**SEC61A1, Protein transport protein Sec61 subunit alpha isoform 1 in Homo sapiens (entries 1 to 234 of 939)**

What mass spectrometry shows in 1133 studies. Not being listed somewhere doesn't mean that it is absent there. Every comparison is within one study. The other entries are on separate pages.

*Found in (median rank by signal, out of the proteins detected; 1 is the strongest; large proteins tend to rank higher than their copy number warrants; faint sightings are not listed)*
- iPSC-derived neural stem cells (Homo sapiens with Zika virus); no. 8 of 1500 (1 study)
- iPSC-derived neural stem cells (Homo sapiens with Dengue virus); no. 33 of 1500 (1 study)
- iPSC-derived neural stem cells; no. 35 of 1500 (1 study)
- exocrine pancreas parenchyma; no. 97 of 2500 (1 study)
- hepatic stellate cells; no. 170 of 6400 (1 study)
- liver sinusoidal endothelial cells; no. 240 of 6800 (1 study)
- CD4+ CAR-T cells; no. 210 of 5100 (1 study)
- Merkel cell carcinoma xenograft tumor (Homo sapiens with Mus musculus); no. 390 of 11000 (1 study)
- SK-MEL-2 cells; no. 340 of 6600 (1 study)
- cultured cancer cells; no. 400 of 8300 (1 study)
- prostate cancer organoids; no. 380 of 7100 (1 study)
- prostate cancer cells; no. 390 of 7100 (3 studies, 370 to 1300)
- fibroblasts; no. 350 of 5700 (6 studies, 220 to 2200)
- N/TERT-1 keratinocytes; no. 390 of 6900 (1 study)
- CuFi-5 cells; no. 290 of 3700 (1 study)
- DKFZ-BT40 cells; no. 380 of 5600 (1 study)
- induced hepatocytes; no. 390 of 5900 (1 study)
- neuroepithelial stem cells; no. 300 of 3200 (1 study)
- MKN45 cells; no. 260 of 2400 (1 study)
- RD cells; no. 470 of 7700 (2 studies, 470 to 480)
- OMM2.3 cells; no. 320 of 3300 (1 study)
- bile duct; no. 380 of 4600 (1 study)
- proximal tubular epithelial cells; no. 440 of 6400 (1 study)
- 451Lu cells; no. 360 of 4000 (1 study)
- AC16 cells; no. 470 of 6500 (2 studies, 380 to 550)
- NUGC-4 cells; no. 290 of 2300 (1 study)
- BxPC-3 cells; no. 350 of 3300 (3 studies, 350 to 900)
- QH cells; no. 370 of 3500 (1 study)
- iPSC-derived endothelial cells; no. 510 of 6700 (1 study)
- infected red blood cells (Plasmodium falciparum with Homo sapiens); no. 270 of 1900 (1 study)
- patient-derived tumoroids; no. 520 of 6600 (1 study)
- fibroblasts (Homo sapiens with Murine respirovirus); no. 550 of 7300 (1 study)
- pericytes; no. 530 of 6500 (1 study)
- pancreatic stroma; no. 300 of 2000 (1 study)
- RH36 cells; no. 440 of 4300 (1 study)
- HSMM-C3 cells; no. 430 of 4100 (1 study)
- HFF-1 cells; no. 490 of 5400 (3 studies, 440 to 730)
- intracellular in epithelial cells (Pseudomonas aeruginosa with Homo sapiens); no. 440 of 4200 (1 study)
- LX-2 cells; no. 590 of 7300 (2 studies, 500 to 670)
- epithelial cells; no. 370 of 2900 (1 study)
- BT-549 cells; no. 580 of 7000 (3 studies, 430 to 2600)
- CD8+ CAR-T cells; no. 560 of 6400 (1 study)
- hepatic progenitor cells; no. 410 of 3400 (1 study)
- HFE145 cells; no. 350 of 2400 (1 study)
- OV231 cells; no. 620 of 7200 (1 study)
- MFM223 and MDA-MB-231 cells; no. 610 of 6900 (1 study)
- transplanted colon organoids; no. 500 of 4700 (1 study)
- differentiated neurons; no. 420 of 3200 (1 study)
- EBC-1 cells; no. 630 of 7100 (1 study)
- OVCAR-3 cells; no. 720 of 8700 (2 studies, 600 to 840)
- HFF-1 cells (Homo sapiens with Human betaherpesvirus 5); no. 550 of 5100 (1 study)
- LN-229 cells; no. 420 of 2900 (1 study)
- HT-1080 cells; no. 550 of 5000 (5 studies, 430 to 790)
- HEK293T cells (Homo sapiens with Severe acute respiratory syndrome coronavirus 2); no. 560 of 5200 (1 study)
- hepatocytes; no. 480 of 3700 (6 studies, 310 to 750)
- 3D bone model; no. 460 of 3300 (1 study)
- metastatic pancreatic ductal adenocarcinoma tumor; no. 660 of 7000 (1 study)
- LPS141 cells; no. 650 of 6600 (1 study)
- neural stem cells; no. 730 of 8400 (2 studies, 670 to 790)
- NCI-H660 cells; no. 780 of 9500 (1 study)
- microglia; no. 690 of 7200 (1 study)
- hepatocyte-like cells; no. 480 of 3300 (1 study)
- bone marrow stromal cells; no. 440 of 2800 (2 studies, 320 to 570)
- OE33 cells; no. 570 of 4600 (2 studies, 520 to 610)
- MOLM-13 cells; no. 740 of 7600 (2 studies, 600 to 880)
- LGG275 astrocytoma cells; no. 620 of 5300 (1 study)
- HFFF2 cells (Homo sapiens with Human betaherpesvirus 5); no. 710 of 6800 (1 study)
- KM12SM cells; no. 710 of 6700 (1 study)
- left ventricle myocardium; no. 460 of 2800 (1 study)
- olfactory mucosa; no. 510 of 3300 (1 study)
- rectal cancer; no. 560 of 4000 (1 study)
- Huh7 cells (Homo sapiens with Dengue virus); no. 380 of 1800 (1 study)
- colon goblet cells; no. 740 of 6800 (1 study)
- HepG2 cells; no. 710 of 6200 (19 studies, middle half 630 to 1900)
- DKFZ-BT66 cells; no. 690 of 5700 (1 study)
- 1411H cells; no. 410 of 2100 (1 study)
- SW1463 cells; no. 840 of 8600 (1 study)
- NCI-H2030 cells; no. 690 of 5600 (2 studies, 280 to 1100)
- JHOC-5 cells; no. 760 of 6900 (2 studies, 670 to 860)
- MNT-1 cells; no. 700 of 5800 (2 studies, 300 to 1100)
- gastric cancer cell lines; no. 800 of 7500 (1 study)
- pancreatic cancer cells; no. 730 of 6300 (3 studies, 170 to 1200)
- Huh7 cells; no. 780 of 7200 (11 studies, middle half 450 to 1800)
- articular chondrocytes; no. 790 of 7200 (1 study)
- H1944 cells; no. 480 of 2700 (1 study)
- HEK293A cells; no. 620 of 4400 (1 study)
- ES-2 cells; no. 650 of 4800 (1 study)
- bone marrow mesenchymal stromal cells; no. 660 of 4800 (2 studies, 560 to 760)
- cytotrophoblast progenitor cells; no. 510 of 2900 (1 study)
- placental villi (Homo sapiens with Zika virus); no. 540 of 3200 (1 study)
- skin fibroblasts; no. 640 of 4500 (5 studies, 280 to 1800)
- gingival fibroblasts (Homo sapiens with Human alphaherpesvirus 1); no. 680 of 5200 (1 study)
- IMR-90 cells; no. 820 of 7500 (1 study)
- HMy2.C1R cells; no. 840 of 7700 (1 study)
- iPSC-derived astrocytes (Homo sapiens with JC polyomavirus); no. 830 of 7600 (1 study)
- meibomian gland carcinoma cells; no. 590 of 3800 (1 study)
- U251 cells; no. 780 of 6600 (2 studies, 720 to 840)
- T24 cells; no. 730 of 5700 (3 studies, 640 to 1800)
- blood outgrowth endothelial cells; no. 880 of 8300 (1 study)
- NIH:OVCAR-3 cells; no. 680 of 4900 (1 study)
- placenta barrier model; no. 810 of 7000 (1 study)
- pancreatic stellate cells; no. 640 of 4200 (1 study)
- HFFF2 cells; no. 800 of 6700 (1 study)
- pancreas; no. 590 of 3600 (6 studies, 81 to 1000)
- OVSAHO cells; no. 700 of 5000 (1 study)
- LNCaP AI cells; no. 820 of 6700 (1 study)
- head and neck squamous cell carcinoma tumor; no. 960 of 9200 (1 study)
- DLD-1 cells; no. 820 of 6600 (5 studies, 630 to 1900)
- HUVEC; no. 870 of 7500 (4 studies, 680 to 1500)
- cardiac endothelial cells; no. 920 of 8400 (1 study)
- RCC4 cells; no. 800 of 6300 (1 study)
- SCaBER cells; no. 740 of 5400 (1 study)
- podocytes; no. 520 of 2700 (2 studies, 330 to 710)
- brain microvascular endothelial cells; no. 710 of 4900 (5 studies, 520 to 830)
- KG-1 cells; no. 790 of 6000 (1 study)
- skeletal muscle myotubes; no. 590 of 3400 (2 studies, 460 to 720)
- HPNE cells; no. 720 of 4900 (1 study)
- jejunal enterocytes; no. 800 of 6200 (1 study)
- Calu-3 cells (Homo sapiens with Severe acute respiratory syndrome coronavirus 2); no. 890 of 7400 (4 studies, 670 to 2700)
- MCF7 and T47D cells; no. 890 of 7400 (1 study)
- placental villi; no. 590 of 3200 (1 study)
- skin organoid epidermis; no. 870 of 7100 (1 study)
- granulosa cells; no. 700 of 4600 (3 studies, 580 to 1200)
- PC-3 cells; no. 750 of 5200 (9 studies, middle half 580 to 780)
- MV4-11 cells; no. 830 of 6300 (6 studies, 430 to 1100)
- limbal epithelial stem cells; no. 670 of 4100 (1 study)
- SUM159PT cells; no. 780 of 5600 (3 studies, 670 to 2200)
- Huh7 cells (Homo sapiens with Zika virus); no. 440 of 1800 (1 study)
- HL-60 cells; no. 790 of 5700 (3 studies, 670 to 2300)
- cholangiocytes; no. 910 of 7500 (1 study)
- SD-1 cells; no. 800 of 5700 (1 study)
- monocyte-derived macrophages; no. 750 of 5000 (8 studies, middle half 620 to 880)
- BT-474 cells; no. 940 of 7700 (2 studies, 490 to 1400)
- tumor pericytes; no. 800 of 5600 (1 study)
- SW480 cells; no. 930 of 7400 (6 studies, 480 to 1300)
- liver endothelial cells; no. 990 of 8400 (1 study)
- KURAMOCHI cells; no. 770 of 5100 (1 study)
- CD4+ T cells; no. 950 of 7700 (3 studies, 570 to 2200)
- differentiated neural progenitor cells; no. 840 of 5900 (1 study)
- Mono-Mac-6 cells; no. 840 of 6000 (1 study)
- SK-N-BE(2) cells; no. 880 of 6600 (2 studies, 860 to 900)
- primary hepatocytes; no. 770 of 4900 (3 studies, 660 to 1400)
- KYSE-270 cells; no. 1000 of 8300 (1 study)
- brain endothelial cells; no. 1000 of 8500 (1 study)
- RMG-1 cells; no. 560 of 2500 (1 study)
- iPSC-derived cardiac cells; no. 910 of 6800 (1 study)
- liver; no. 760 of 4700 (19 studies, middle half 610 to 1300)
- dermal fibroblasts; no. 840 of 5700 (9 studies, middle half 650 to 960)
- kidney endothelial cells; no. 1000 of 8500 (1 study)
- PSN1 cells; no. 1100 of 8900 (1 study)
- Hs 578T cells; no. 850 of 5800 (1 study)
- bronchial epithelial cells; no. 820 of 5500 (1 study)
- bone marrow plasma cells; no. 700 of 3900 (1 study)
- KM12C cells; no. 920 of 6800 (1 study)
- SU.86.86 cells; no. 1000 of 7900 (1 study)
- iPSC-derived cardioids; no. 760 of 4600 (1 study)
- kidney tubular epithelial cells; no. 1100 of 9200 (1 study)
- Ishikawa cells; no. 940 of 6800 (1 study)
- BJ fibroblasts; no. 570 of 2500 (1 study)
- PLB-985 cells; no. 880 of 5900 (1 study)
- lung endothelial cells; no. 1100 of 8500 (1 study)
- umbilical vein endothelial cells; no. 740 of 4100 (6 studies, 280 to 1700)
- KG-1a cells; no. 880 of 6000 (1 study)
- iPSC-derived macrophages; no. 770 of 4500 (4 studies, 590 to 1100)
- hTERT-BJ-5ta fibroblasts; no. 560 of 2300 (1 study)
- MCF10A cells; no. 860 of 5600 (9 studies, middle half 460 to 1200)
- MM6 cells; no. 890 of 5900 (1 study)
- BE(2)-C cells; no. 860 of 5400 (2 studies, 480 to 1200)
- SW620 cells; no. 950 of 6700 (4 studies, 620 to 1200)
- UT-7 cells; no. 890 of 5900 (1 study)
- ovarian tumor; no. 1000 of 7300 (3 studies, 820 to 1000)
- pleura; no. 870 of 5500 (1 study)
- jejunal enteroids; no. 960 of 6700 (1 study)
- A549 cells (Homo sapiens with Human adenovirus C serotype 5); no. 870 of 5600 (1 study)
- PEO1 cells; no. 930 of 6300 (1 study)
- TIG-3 cells; no. 960 of 6700 (1 study)
- LS1034 cells; no. 1000 of 7900 (1 study)
- pluripotent stem cells; no. 890 of 5600 (1 study)
- iPSC-derived astrocytes; no. 980 of 6800 (4 studies, 680 to 2200)
- endothelial colony forming cells; no. 1100 of 8300 (1 study)
- 1BR3-hTERT cells; no. 1000 of 7400 (1 study)
- intestinal organoid monolayers (Homo sapiens with microbial community); no. 950 of 6300 (1 study)
- PL-21 cells; no. 900 of 5700 (1 study)
- bladder cancer cell lines; no. 830 of 4900 (1 study)
- A375 cells; no. 910 of 5800 (15 studies, middle half 760 to 1400)
- EOL-1 cells; no. 920 of 5900 (1 study)
- QBI-293 cells; no. 1000 of 7000 (1 study)
- HCT-15 cells; no. 880 of 5400 (1 study)
- colon organoids; no. 890 of 5400 (2 studies, 690 to 1100)
- metastatic tumor; no. 550 of 2100 (1 study)
- Tig120 fibroblasts; no. 710 of 3500 (1 study)
- H441 cells; no. 1100 of 7600 (3 studies, 740 to 1400)
- peripheral blood leukemia cells; no. 900 of 5500 (1 study)
- NB4 cells; no. 950 of 6000 (1 study)
- ML-2 cells; no. 940 of 5800 (1 study)
- CD34+ bone marrow cells; no. 790 of 4100 (1 study)
- skin tumor; no. 1000 of 6500 (1 study)
- enteroids; no. 980 of 6300 (1 study)
- pericytes (Homo sapiens with Human immunodeficiency virus 1 with Severe acute respiratory syndrome coronavirus 2); no. 1000 of 6500 (1 study)
- A2780 cells; no. 1100 of 7300 (3 studies, 850 to 3600)
- trophectoderm-like cells; no. 1200 of 8600 (1 study)
- SaOS-2 cells; no. 1000 of 7000 (1 study)
- SK-MEL-28 cells; no. 1000 of 7000 (2 studies, 460 to 1600)
- AML blasts; no. 950 of 5800 (2 studies, 910 to 980)
- N/TERT keratinocytes; no. 850 of 4700 (1 study)
- HFF-1 cells (Homo sapiens with Monkeypox virus); no. 690 of 3000 (1 study)
- T cells; no. 810 of 4200 (6 studies, 470 to 900)
- ME-1 cells; no. 950 of 5800 (1 study)
- peripheral blood AML blasts; no. 930 of 5500 (1 study)
- coronary artery smooth muscle cells; no. 760 of 3600 (2 studies, 740 to 770)
- iPSC-derived myoblasts; no. 960 of 5700 (1 study)
- A431 cells; no. 840 of 4400 (3 studies, 700 to 1100)
- SET-2 cells; no. 970 of 5900 (1 study)
- SK-N-BE(2) cells (Homo sapiens with Human alphaherpesvirus 3); no. 950 of 5600 (1 study)
- KBM-7 cells; no. 1100 of 7500 (1 study)
- cultured adipocytes; no. 990 of 6000 (1 study)
- liver spheroids; no. 490 of 1500 (1 study)
- induced pluripotent stem cells; no. 1100 of 7300 (18 studies, middle half 870 to 1700)
- small airway; no. 660 of 2600 (1 study)
- patient-derived glioblastoma cells; no. 820 of 4100 (1 study)
- ERα-CALUX cells; no. 890 of 4700 (1 study)
- MIA PaCa-2 cells; no. 930 of 5200 (10 studies, middle half 690 to 1300)
- U2OS cells; no. 940 of 5200 (14 studies, middle half 720 to 1500)
- bronchial epithelial cells (Homo sapiens with Severe acute respiratory syndrome coronavirus 2); no. 950 of 5400 (1 study)
- foreskin fibroblasts; no. 910 of 4900 (2 studies, 590 to 1200)
- THP-1 cells; no. 920 of 5000 (16 studies, middle half 650 to 1700)
- leukemic stem/progenitor cells; no. 1200 of 7800 (1 study)
- internal thoracic artery endothelial cells; no. 720 of 3000 (1 study)
- thoracic aorta; no. 1100 of 6800 (1 study)
- LNCaP cells; no. 930 of 5000 (8 studies, middle half 780 to 1200)
- U-87 MG cells; no. 940 of 5200 (4 studies, 220 to 1200)
- bone marrow; no. 820 of 3800 (2 studies, 660 to 980)
- HEK293 Flp-In cells; no. 1200 of 8400 (1 study)
- iPSC-derived neurons; no. 1100 of 6600 (3 studies, 490 to 2100)